Ergic1 (Endoplasmic reticulum-Golgi intermediate compartment protein 1) in Mus musculus (entries 1 to 191 of 382)

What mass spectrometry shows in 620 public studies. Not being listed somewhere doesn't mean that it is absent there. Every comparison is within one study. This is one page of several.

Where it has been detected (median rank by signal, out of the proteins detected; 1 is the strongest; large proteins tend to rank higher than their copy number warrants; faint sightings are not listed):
* intestinal crypt (Paneth cell-enriched)  no. 120 of 1000 (1 study)
* Paneth cells (Mus musculus with Salmonella enterica)  no. 320 of 4600 (1 study)
* lymph node fibroblastic reticular cells  no. 260 of 2800 (1 study)
* forebrain excitatory neurons  no. 350 of 4700 (1 study)
* Paneth cells  no. 350 of 4600 (1 study)
* sublingual gland  no. 360 of 3900 (1 study)
* tenocytes  no. 470 of 6200 (1 study)
* lacrimal gland  no. 230 of 1500 (1 study)
* submandibular gland  no. 390 of 3900 (1 study)
* hepatoma cells  no. 620 of 8600 (1 study)
* cerebral microvessels  no. 330 of 2300 (1 study)
* calvarial osteoblasts  no. 490 of 4800 (1 study)
* sperm  no. 490 of 4200 (3 studies, 400 to 800)
* MIN6 cells  no. 570 of 5600 (2 studies, 260 to 880)
* hippocampal neurons  no. 650 of 7300 (2 studies, 620 to 690)
* intestinal smooth muscle  no. 250 of 960 (1 study)
* hematopoietic progenitor cells  no. 660 of 6600 (1 study)
* liver-recruited macrophages  no. 560 of 4600 (1 study)
* tendon  no. 500 of 3600 (1 study)
* prostate  no. 460 of 3100 (2 studies, 430 to 490)
* superior mesenteric artery  no. 410 of 2400 (1 study)
* pericytes  no. 590 of 5000 (1 study)
* subcutaneous adipose tissue  no. 790 of 8700 (1 study)
* primary neurons  no. 810 of 9200 (1 study)
* pancreatic cancer organoids  no. 630 of 5100 (1 study)
* colon epithelium (Mus musculus with Citrobacter rodentium)  no. 790 of 6300 (1 study)
* gonadal white adipocytes  no. 940 of 7600 (1 study)
* 3T3-L1 adipocytes  no. 600 of 3000 (1 study)
* cortical cultures (Mus musculus with Human alphaherpesvirus 1)  no. 700 of 4100 (1 study)
* pancreatic islets  no. 830 of 5700 (6 studies, 250 to 1200)
* intestinal villus  no. 360 of 1000 (1 study)
* cortical cultures  no. 740 of 4200 (1 study)
* pancreas  no. 800 of 4800 (4 studies, 640 to 1300)
* C2C12 myotubes  no. 700 of 3700 (4 studies, 430 to 990)
* splenic red pulp macrophages  no. 930 of 6400 (1 study)
* GT1-7 cells  no. 710 of 3700 (1 study)
* cardiac outflow tract  no. 930 of 6200 (1 study)
* cortical neurons  no. 850 of 5200 (8 studies, middle half 740 to 1300)
* primary myoblasts  no. 850 of 5000 (2 studies, 640 to 1100)
* thoracic aorta  no. 1100 of 7900 (1 study)
* astrocytes  no. 1000 of 6800 (2 studies, 340 to 1700)
* peritoneal macrophages  no. 1000 of 6800 (1 study)
* podocytes  no. 920 of 5500 (2 studies, 390 to 1400)
* gastric epithelial cells  no. 840 of 4400 (1 study)
* muscle stem cells  no. 980 of 5900 (2 studies, 780 to 1200)
* KP-1 cells  no. 800 of 3600 (1 study)
* kidney glomerulus  no. 1200 of 8800 (1 study)
* pancreatic epithelial cells  no. 980 of 5400 (1 study)
* C2C12 cells  no. 1100 of 6100 (2 studies)
* NIH-3T3 cells  no. 930 of 4600 (8 studies, middle half 750 to 1100)
* glomeruli  no. 1400 of 9700 (1 study)
* cultured microglia  no. 1200 of 7000 (1 study)
* KPK cells  no. 860 of 3700 (1 study)
* pancreatic cancer cells  no. 1200 of 7100 (1 study)
* hippocampal CA pyramidal cell layer  no. 880 of 3800 (1 study)
* lens  no. 800 of 3100 (2 studies, 750 to 840)
* mesangial cells  no. 850 of 3500 (1 study)
* Purkinje cells  no. 750 of 2600 (1 study)
* aortic root  no. 730 of 2400 (1 study)
* dorsal root ganglion  no. 1300 of 7900 (3 studies, 1000 to 1600)
* dentate gyrus granule cell layer  no. 910 of 3700 (1 study)
* embryonic cerebral cortex  no. 1200 of 6200 (2 studies, 1100 to 1200)
* reprogrammed hepatocytes  no. 950 of 3800 (1 study)
* embryonic fibroblasts  no. 1100 of 4800 (26 studies, middle half 800 to 1300)
* Hepa 1-6 cells  no. 1200 of 6100 (2 studies, 1000 to 1400)
* back skin dermis  no. 670 of 1900 (1 study)
* kidney tubules  no. 1200 of 6100 (2 studies, 1100 to 1300)
* IMG microglial cells  no. 1400 of 7700 (2 studies)
* immortalized macrophages  no. 920 of 3400 (2 studies, 720 to 1100)
* small cell lung cancer cells  no. 1200 of 5700 (1 study)
* Y1 cells  no. 950 of 3400 (1 study)
* nucleus pulposus  no. 1100 of 4300 (1 study)
* MEF cells  no. 1200 of 5100 (1 study)
* cortico-hippocampal neurons  no. 1000 of 3800 (1 study)
* cortical astrocytes  no. 1300 of 6500 (1 study)
* kidney medullary cells  no. 1100 of 4200 (1 study)
* head  no. 1200 of 5800 (1 study)
* stomach  no. 1400 of 7700 (3 studies, 1200 to 1500)
* fibroblasts  no. 1300 of 6400 (2 studies, 690 to 1900)
* colon epithelial cells  no. 1100 of 4700 (5 studies, 510 to 2800)
* muscle-tendon junction  no. 970 of 3400 (1 study)
* intestinal epithelial cells  no. 1400 of 7300 (1 study)
* inhibitory forebrain neurons  no. 1000 of 3800 (1 study)
* Neuro-2a cells  no. 1200 of 5200 (4 studies, 490 to 1700)
* mixed forebrain culture  no. 970 of 3300 (1 study)
* LM3 cells  no. 1300 of 5800 (1 study)
* MPC3 cells  no. 860 of 2500 (1 study)
* epididymal white adipose tissue  no. 1300 of 5500 (4 studies, 860 to 2300)
* adipose tissue  no. 1400 of 6500 (1 study)
* colon  no. 1000 of 3400 (11 studies, middle half 900 to 1400)
* proximal colon  no. 1400 of 5900 (1 study)
* small intestine epithelium  no. 1200 of 4200 (2 studies, 980 to 1400)
* lineage-negative bone marrow cells  no. 1200 of 4000 (1 study)
* spinal cord neural stem cells  no. 1300 of 5400 (1 study)
* intestinal organoids  no. 1200 of 4600 (3 studies, 1100 to 1300)
* cultured hippocampal neurons  no. 1200 of 4400 (1 study)
* circle of Willis  no. 1200 of 4000 (1 study)
* immortalized bone marrow-derived macrophages  no. 1400 of 5700 (2 studies, 780 to 2100)
* microglia  no. 1500 of 6000 (9 studies, middle half 1300 to 1700)
* ovary  no. 1600 of 6900 (2 studies, 1300 to 1900)
* jejunum  no. 1400 of 5400 (3 studies, 1200 to 1900)
* BV-2 cells  no. 1500 of 6100 (4 studies, 1100 to 1900)
* RAW264.7 cells (Mus musculus with Streptococcus suis)  no. 1000 of 2800 (1 study)
* subcutaneous white adipose tissue  no. 1500 of 6100 (3 studies, 1500 to 1600)
* colon secretory progenitor cells  no. 660 of 1100 (1 study)
* ear dermis  no. 890 of 2000 (1 study)
* tail tendon  no. 970 of 2300 (1 study)
* large intestine  no. 1700 of 7300 (1 study)
* Ba/F3 cells  no. 1400 of 4900 (3 studies, 1000 to 1900)
* sciatic nerve  no. 1700 of 7000 (3 studies, 1700 to 2600)
* visceral adipose tissue  no. 1600 of 6300 (2 studies, 770 to 2500)
* forepaw  no. 1200 of 3500 (1 study)
* hepatocytes  no. 1700 of 6600 (3 studies, 1300 to 3100)
* Hoxb8-FL cells  no. 1100 of 2600 (1 study)
* Hoxb8 progenitor cells  no. 1400 of 4800 (1 study)
* anterior presomitic mesoderm  no. 1800 of 7500 (1 study)
* bEnd.3 cells  no. 1500 of 5300 (2 studies, 1500 to 1600)
* gonadal adipose tissue  no. 1700 of 6400 (1 study)
* granulosa cells  no. 1200 of 3200 (1 study)
* retina  no. 1400 of 4500 (11 studies, middle half 1200 to 1700)
* Pfa1 cells  no. 1400 of 4100 (1 study)
* brown adipose tissue  no. 1500 of 5000 (8 studies, middle half 1300 to 2100)
* CLU177 cells  no. 1400 of 4100 (1 study)
* AML12 cells  no. 1400 of 4100 (3 studies, 1300 to 1800)
* liver sinusoidal endothelial cells  no. 1800 of 6500 (1 study)
* brain endothelial cells  no. 1400 of 4300 (5 studies, 1100 to 2100)
* macrophages  no. 1600 of 5500 (2 studies, 1200 to 2100)
* CT26 cells  no. 1000 of 2100 (1 study)
* NSC-34 cells  no. 1800 of 6300 (1 study)
* TtT/GF cells  no. 1000 of 2000 (1 study)
* cytotoxic T cells  no. 1900 of 6600 (5 studies, 1400 to 2500)
* somites  no. 2000 of 7500 (1 study)
* neocortex  no. 1600 of 5100 (1 study)
* J774A.1 cells  no. 1800 of 5900 (1 study)
* LLC cells  no. 1700 of 5500 (1 study)
* lung adenocarcinoma cells  no. 1700 of 5500 (1 study)
* ileum  no. 1800 of 6100 (1 study)
* cerebellum  no. 1600 of 4500 (10 studies, middle half 1400 to 1800)
* T cells  no. 1900 of 6800 (2 studies, 1400 to 2500)
* cancer-associated fibroblasts  no. 1800 of 5500 (1 study)
* embryo  no. 1800 of 5700 (1 study)
* lung fibroblasts  no. 2000 of 7100 (1 study)
* midbrain  no. 1700 of 5100 (1 study)
* distal colon  no. 1900 of 6000 (1 study)
* neural retina  no. 1900 of 6200 (2 studies, 1400 to 2400)
* cardiac endothelial cells  no. 1100 of 2100 (1 study)
* bone marrow-derived macrophages  no. 1700 of 5100 (11 studies, middle half 1500 to 2100)
* quadriceps muscle  no. 1600 of 4200 (2 studies, 1500 to 1600)
* lung tumor-derived cells  no. 1100 of 2000 (1 study)
* BMA3.1A7 cells  no. 1800 of 5500 (1 study)
* skin fibroblasts  no. 1800 of 5400 (1 study)
* alveolar macrophages  no. 1600 of 4000 (1 study)
* dorsal root ganglion macrophages  no. 1100 of 1900 (1 study)
* colon absorptive progenitor cells  no. 1000 of 1600 (1 study)
* Hoxb8-derived neutrophils  no. 1600 of 3900 (1 study)
* lung neutrophils  no. 1600 of 3800 (1 study)
* glomerulus  no. 1800 of 5100 (4 studies, 690 to 4300)
* brainstem  no. 1800 of 5000 (2 studies, 1500 to 2000)
* EpH4 cells  no. 1100 of 1800 (1 study)
* Th2 cells  no. 2100 of 7200 (2 studies, 1500 to 2800)
* back skin  no. 1500 of 3600 (1 study)
* ventral tegmental area  no. 1400 of 3200 (1 study)
* alveolar type 2 cells  no. 1600 of 3700 (1 study)
* spinal cord stem cell cultures  no. 1800 of 4900 (1 study)
* thalamus  no. 2400 of 8800 (1 study)
* prefrontal cortex  no. 1900 of 5600 (4 studies, 1500 to 2100)
* cerebral cortex  no. 1900 of 5600 (12 studies, middle half 1600 to 2800)
* posterior presomitic mesoderm  no. 2200 of 7400 (1 study)
* skin  no. 1400 of 2700 (3 studies, 1200 to 2500)
* colon enterocytes  no. 1000 of 1500 (1 study)
* aorta  no. 1700 of 4400 (3 studies, 1700 to 1800)
* thymus  no. 2300 of 7800 (3 studies, 2300 to 2400)
* suprachiasmatic nucleus  no. 1000 of 1500 (1 study)
* hypothalamus  no. 2100 of 6300 (5 studies, 1600 to 2300)
* spermatogonia  no. 2000 of 5900 (2 studies, 2000 to 2100)
* liver  no. 1900 of 5100 (74 studies, middle half 1600 to 2300)
* cortex  no. 1700 of 4200 (3 studies, 1100 to 1700)
* brain  no. 2000 of 5600 (37 studies, middle half 1600 to 2400)
* NCU10K cells  no. 1600 of 3600 (1 study)
* paw skin  no. 2200 of 6900 (2 studies, 2000 to 2500)
* neural stem cells  no. 1700 of 4000 (3 studies, 1400 to 2100)
* olfactory bulb  no. 1900 of 4800 (2 studies, 1600 to 2100)
* lung  no. 2100 of 5700 (19 studies, middle half 1500 to 2400)
* bone marrow-derived dendritic cells (Mus musculus with Murine coronavirus)  no. 1400 of 2600 (1 study)
* skeletal muscle  no. 1700 of 3700 (6 studies, 1500 to 2600)
* spinal cord macrophages  no. 2500 of 8400 (1 study)
* spleen  no. 2300 of 7000 (10 studies, middle half 2100 to 2700)
* kidney (Mus musculus with Mouse kidney parvovirus)  no. 1300 of 2100 (1 study)
* skeletal muscle fibers  no. 1200 of 1800 (1 study)
* striatum  no. 2100 of 5700 (7 studies, 2000 to 3100)
* pulmonary artery smooth muscle cells  no. 1300 of 2200 (1 study)